Mus musculus Beta-galactosidase (Glb1) [P23780] (entries 1 to 188 of 377)

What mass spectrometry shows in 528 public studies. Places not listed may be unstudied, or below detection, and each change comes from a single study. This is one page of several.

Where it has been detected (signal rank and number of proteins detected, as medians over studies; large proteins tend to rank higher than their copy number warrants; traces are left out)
  calvarial osteoblasts | no. 8 of 4800 (1 study)
  podocytes | no. 130 of 7400 (1 study)
  round spermatids | no. 120 of 5200 (1 study)
  reprogrammed hepatocytes | no. 130 of 3800 (1 study)
  urine | no. 87 of 580 (7 studies, 55 to 190)
  peritoneal mast cells | no. 310 of 4700 (1 study)
  splenic red pulp macrophages | no. 380 of 6400 (1 study)
  peritoneal macrophages | no. 420 of 6800 (1 study)
  mast cells | no. 460 of 6600 (1 study)
  seminal vesicle fluid | no. 140 of 530 (2 studies, 91 to 200)
  cultured microglia | no. 570 of 7000 (1 study)
  alveolar macrophages | no. 440 of 4000 (1 study)
  liver endothelial cells | no. 450 of 4100 (1 study)
  fibroblasts | no. 660 of 7900 (1 study)
  peritoneal exudate cells | no. 520 of 4700 (1 study)
  Y1 cells | no. 460 of 3400 (1 study)
  lymph node fibroblastic reticular cells | no. 460 of 2800 (1 study)
  Hoxb8-derived macrophages | no. 680 of 5100 (2 studies, 660 to 700)
  blood basophils | no. 580 of 3700 (1 study)
  gonadal white adipocytes | no. 840 of 7600 (1 study)
  lineage-negative bone marrow cells | no. 610 of 4000 (1 study)
  skin fibroblasts | no. 730 of 5400 (1 study)
  hematopoietic stem cells | no. 720 of 5100 (2 studies, 500 to 940)
  bone marrow-derived macrophages | no. 610 of 3600 (13 studies, middle half 430 to 960)
  macrophages | no. 760 of 5500 (2 studies, 370 to 1200)
  preosteoclasts | no. 800 of 5600 (1 study)
  visceral adipose tissue | no. 1000 of 8700 (1 study)
  Paneth cells (Mus musculus with Salmonella enterica) | no. 770 of 4600 (1 study)
  Paneth cells | no. 790 of 4600 (1 study)
  spleen | no. 980 of 6300 (12 studies, middle half 850 to 1600)
  subcutaneous adipose tissue | no. 1200 of 8700 (1 study)
  prostate | no. 700 of 3100 (2 studies, 500 to 890)
  cortical cultures | no. 830 of 4200 (1 study)
  cortical cultures (Mus musculus with Human alphaherpesvirus 1) | no. 810 of 4100 (1 study)
  pericytes | no. 900 of 5000 (1 study)
  intestine | no. 1100 of 7600 (3 studies, 600 to 1700)
  astrocytes | no. 1100 of 6800 (2 studies, 640 to 1500)
  kidney tubules | no. 1000 of 6100 (2 studies, 920 to 1100)
  dorsal root ganglion macrophages | no. 560 of 1900 (1 study)
  gonadal white adipose tissue | no. 430 of 1000 (1 study)
  bone marrow-derived dendritic cells (Mus musculus with Murine coronavirus) | no. 670 of 2600 (1 study)
  MIN6 cells | no. 1100 of 5600 (2 studies, 990 to 1200)
  glomeruli | no. 1500 of 9700 (1 study)
  colon epithelial cells | no. 1200 of 5800 (4 studies, 780 to 1400)
  thymus | no. 1400 of 7800 (3 studies, 1400 to 1500)
  distal colon | no. 1200 of 6000 (1 study)
  osteoclasts | no. 940 of 3400 (1 study)
  small intestine epithelium | no. 1100 of 4200 (2 studies, 1000 to 1100)
  ovary | no. 1400 of 6900 (2 studies, 930 to 1800)
  J774A.1 cells | no. 1300 of 5900 (1 study)
  lung fibroblasts | no. 1400 of 7100 (1 study)
  microglia | no. 1300 of 6000 (9 studies, middle half 750 to 2200)
  kidney | no. 1200 of 5100 (26 studies, middle half 940 to 1500)
  colon epithelium (Mus musculus with Citrobacter rodentium) | no. 1400 of 6300 (1 study)
  LLC cells | no. 1300 of 5500 (1 study)
  GT1-7 cells | no. 1100 of 3700 (1 study)
  lung tumor | no. 1300 of 5500 (1 study)
  hematopoietic progenitor cells | no. 1400 of 6600 (1 study)
  IMG microglial cells | no. 1600 of 7700 (2 studies, 1500 to 1600)
  bone marrow | no. 1200 of 4400 (4 studies, 980 to 1500)
  γδT17 cells | no. 1400 of 6100 (1 study)
  brain endothelial cells | no. 1300 of 4900 (4 studies, 1100 to 1800)
  pancreas | no. 1600 of 7400 (2 studies, 1200 to 2000)
  Renca cells | no. 560 of 920 (1 study)
  spinal cord neural stem cells | no. 1400 of 5400 (1 study)
  liver-recruited macrophages | no. 1300 of 4600 (1 study)
  mini-oocytes | no. 1500 of 6000 (1 study)
  proximal colon | no. 1500 of 5900 (1 study)
  kidney glomerulus | no. 1800 of 8800 (1 study)
  B16 cells | no. 1500 of 5600 (1 study)
  large intestine | no. 1700 of 7300 (1 study)
  blood myeloid cells | no. 1600 of 6000 (1 study)
  immortalized bone marrow-derived macrophages | no. 1300 of 4400 (5 studies, 1100 to 2300)
  hepatocytes | no. 1600 of 6600 (3 studies, 670 to 2000)
  primary hepatocytes | no. 1400 of 4900 (2 studies)
  AML cells | no. 1500 of 5600 (1 study)
  tenocytes | no. 1600 of 6200 (1 study)
  jejunum | no. 1500 of 5400 (3 studies, 540 to 2800)
  ileum | no. 1600 of 6100 (1 study)
  pancreatic islets | no. 1600 of 5900 (5 studies, 550 to 2800)
  intestinal organoids | no. 1400 of 4600 (3 studies, 1100 to 1400)
  blood progenitor cells | no. 1900 of 8300 (1 study)
  cortico-hippocampal neurons | no. 1300 of 3800 (1 study)
  natural killer cells | no. 1400 of 4600 (2 studies, 940 to 1900)
  pancreatic cancer cells | no. 1800 of 7100 (1 study)
  adipose tissue | no. 1700 of 6500 (1 study)
  primary myoblasts | no. 1500 of 5000 (2 studies, 1300 to 1700)
  cytotoxic T cells | no. 1700 of 6600 (5 studies, 1300 to 2800)
  muscle stem cells | no. 1800 of 6900 (1 study)
  C2C12 cells | no. 1700 of 6100 (2 studies, 1600 to 1700)
  hepatoma cells | no. 2000 of 8600 (1 study)
  forebrain | no. 2000 of 7600 (1 study)
  naive CD8+ T cells | no. 1500 of 4700 (2 studies, 1200 to 1900)
  gonadal adipose tissue | no. 1800 of 6400 (1 study)
  cardiac outflow tract | no. 1800 of 6200 (1 study)
  bone marrow-derived macrophages (Mus musculus with Mycobacterium avium) | no. 1100 of 2100 (1 study)
  stomach | no. 2000 of 7700 (3 studies, 1400 to 2300)
  cortex | no. 1900 of 6700 (1 study)
  hepatocellular carcinoma tumor | no. 760 of 1100 (1 study)
  mIMCD3 cells | no. 1700 of 5400 (1 study)
  subcutaneous white adipose tissue | no. 1800 of 6100 (3 studies, 880 to 1900)
  RAW264.7 cells | no. 1700 of 5100 (4 studies, 330 to 2300)
  preMegE bone marrow progenitors | no. 1500 of 4200 (1 study)
  colon (Mus musculus with Citrobacter rodentium) | no. 1600 of 4700 (1 study)
  cecum | no. 1600 of 4200 (1 study)
  embryonic fibroblasts | no. 1900 of 6400 (22 studies, middle half 1700 to 2700)
  bone marrow-derived dendritic cells | no. 1300 of 2900 (2 studies, 620 to 2000)
  small intestine | no. 1900 of 6000 (2 studies, 1500 to 2300)
  liver sinusoidal endothelial cells | no. 2000 of 6500 (1 study)
  sperm | no. 1700 of 4600 (2 studies, 790 to 2500)
  C2C12 myotubes | no. 1500 of 3800 (3 studies, 1300 to 1600)
  lens | no. 1400 of 3100 (2 studies, 1200 to 1600)
  cortical neurons | no. 2000 of 6500 (4 studies, 1100 to 3000)
  3T3-L1 adipocytes | no. 1400 of 3000 (1 study)
  spleen T cells | no. 1500 of 3300 (1 study)
  femur | no. 2000 of 6200 (1 study)
  Ba/F3 cells | no. 1800 of 4900 (3 studies, 1800 to 2400)
  cerebrospinal fluid | no. 1200 of 2200 (3 studies, 1100 to 1700)
  Th17 cells | no. 1700 of 4600 (2 studies, 1600 to 1900)
  calvaria | no. 1700 of 4600 (1 study)
  blastocyst | no. 1700 of 4300 (2 studies)
  sublingual gland | no. 1600 of 3900 (1 study)
  T cells | no. 2000 of 6100 (3 studies, 1900 to 2900)
  forearm bone | no. 2100 of 6400 (1 study)
  pelvis | no. 2000 of 6100 (1 study)
  leukemia stem cells | no. 2000 of 6100 (2 studies, 1700 to 2400)
  NIH-3T3 cells | no. 1800 of 4900 (7 studies, 1600 to 4600)
  bone marrow neutrophils | no. 1700 of 4000 (3 studies, 1400 to 2100)
  Th2 cells | no. 2200 of 7200 (2 studies, 2000 to 2500)
  monocytic MDSCs | no. 1100 of 1900 (1 study)
  hippocampal slice culture | no. 1100 of 1800 (1 study)
  CD8+ T cells | no. 2200 of 6700 (10 studies, middle half 1900 to 2700)
  cortical astrocytes | no. 2200 of 6500 (1 study)
  cancer-associated fibroblasts | no. 2000 of 5500 (1 study)
  preCFU-E bone marrow progenitors | no. 1800 of 4400 (1 study)
  nucleus pulposus | no. 1800 of 4300 (1 study)
  liver | no. 2000 of 5100 (72 studies, middle half 1600 to 2400)
  epididymal white adipose tissue | no. 1900 of 4800 (5 studies, 880 to 2300)
  lung neutrophils | no. 1800 of 4000 (2 studies, 1500 to 2000)
  colon | no. 1700 of 3700 (10 studies, middle half 1500 to 2000)
  C2C12 myoblasts | no. 1200 of 1700 (1 study)
  EpH4 cells | no. 1200 of 1800 (1 study)
  skin | no. 1500 of 2700 (3 studies, 1000 to 2600)
  synovial fluid cells | no. 1600 of 3100 (1 study)
  MutuDC cells | no. 2300 of 6400 (1 study)
  forepaw | no. 1700 of 3500 (1 study)
  cultured hippocampal neurons | no. 1900 of 4400 (1 study)
  spinal cord macrophages | no. 2600 of 8400 (1 study)
  brown adipose tissue | no. 2100 of 5000 (8 studies, middle half 1700 to 2300)
  bone marrow inflammatory monocytes | no. 2400 of 6700 (1 study)
  Hoxb8-derived neutrophils | no. 1800 of 3900 (1 study)
  intestinal epithelial cells | no. 2500 of 7300 (1 study)
  Neuro-2a cells | no. 2500 of 7200 (2 studies, 2100 to 2900)
  Hoxb8 progenitor cells | no. 2000 of 4800 (1 study)
  testis | no. 2200 of 5500 (8 studies, middle half 2000 to 2800)
  muscle | no. 1800 of 3500 (1 study)
  B16-F10 cells | no. 2600 of 7400 (1 study)
  BMA3.1A7 cells | no. 2300 of 5500 (1 study)
  sciatic nerve | no. 2400 of 6400 (5 studies, 1900 to 2800)
  spinal cord stem cell cultures | no. 2100 of 4900 (1 study)
  Purkinje cells | no. 1600 of 2600 (1 study)
  LM3 cells | no. 2300 of 5800 (1 study)
  circle of Willis | no. 1900 of 4000 (1 study)
  lung | no. 2500 of 6500 (12 studies, middle half 1800 to 3000)
  skeletal muscle | no. 2500 of 6500 (3 studies, 2400 to 4800)
  BV-2 cells | no. 2500 of 6100 (4 studies, 1000 to 4200)
  lymph node T cells | no. 2700 of 7000 (1 study)
  intestinal crypts | no. 2000 of 4100 (1 study)
  activated splenocytes | no. 2300 of 5000 (1 study)
  immortalized macrophages | no. 2300 of 4900 (1 study)
  CD4+ T cells | no. 2700 of 7100 (7 studies, 1500 to 4300)
  activated T cells | no. 1600 of 2300 (1 study)
  NSC-34 cells | no. 2600 of 6300 (1 study)
  hippocampal neurons | no. 2800 of 7300 (2 studies, 1500 to 4100)
  bEnd.3 cells | no. 2400 of 5300 (2 studies, 1900 to 2900)
  N9 microglia | no. 2600 of 6300 (1 study)
  MH22a cells | no. 2700 of 6300 (1 study)
  hippocampus | no. 2700 of 6600 (13 studies, middle half 2700 to 3600)
  T-cell blasts | no. 2200 of 4100 (1 study)
  cerebellum | no. 2800 of 6900 (3 studies, 1600 to 3700)
  neural stem cells | no. 2800 of 6500 (2 studies, 1000 to 4500)
  thalamus | no. 3200 of 8800 (1 study)
  primary neurons | no. 3300 of 9200 (1 study)
  embryonic stem cells | no. 2500 of 5300 (13 studies, middle half 2100 to 2900)
  thoracic aorta | no. 3100 of 7900 (1 study)
  submandibular gland | no. 2200 of 3900 (1 study)
  glomerulus | no. 2600 of 5100 (4 studies, 2100 to 3700)
  AML12 cells | no. 2800 of 5800 (2 studies, 1800 to 3800)